Title: Iron-sulfur cluster assembly protein IscU (IscU), Plasmodium falciparum [Q8IKT4]

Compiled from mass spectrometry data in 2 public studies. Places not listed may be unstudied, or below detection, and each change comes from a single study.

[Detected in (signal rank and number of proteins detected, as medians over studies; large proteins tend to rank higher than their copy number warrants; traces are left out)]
gametocytes: #1500 of 4300 (1 study)
asexual blood stage (Plasmodium falciparum with Homo sapiens): #2600 of 5900 (1 study)
cultured cells: #2700 of 4100 (1 study)

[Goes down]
GID1 knockout vs wild type [Plasmodium falciparum parasites in cultured human red blood cells, whole cell lysate]: 1.6-fold (n=5)
GID2 knockout vs wild type [Plasmodium falciparum parasites in cultured human red blood cells, whole cell lysate]: 1.6-fold (n=5)